## Schizosaccharomyces pombe SPBC1677.03c, Threonine dehydratase, mitochondrial [O94634]

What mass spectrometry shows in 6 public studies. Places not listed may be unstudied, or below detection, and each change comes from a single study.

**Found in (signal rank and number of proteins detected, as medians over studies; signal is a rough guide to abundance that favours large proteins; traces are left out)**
- cultured cells; rank 440 of 1800 (4 studies, 300 to 540)

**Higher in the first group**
- phosphate starvation for 12 h vs phosphate-replete medium [culture medium of Schizosaccharomyces pombe cells grown in defined synthetic medium for 12 h]: 1.8x (n=3)

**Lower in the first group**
- phosphate-free medium for 12 h vs before starvation [Schizosaccharomyces pombe whole-cell lysates]: 1.3x